== cpeb4 – Cytoplasmic polyadenylation element-binding protein 4, Danio rerio ==

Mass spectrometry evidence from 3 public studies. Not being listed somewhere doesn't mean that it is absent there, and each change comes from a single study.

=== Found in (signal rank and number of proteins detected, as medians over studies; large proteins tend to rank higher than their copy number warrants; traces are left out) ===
PAC2 cells: no. 2100 of 6400 (1 study)
embryo: no. 3400 of 7700 (1 study)
larval trunk: no. 3700 of 6800 (1 study)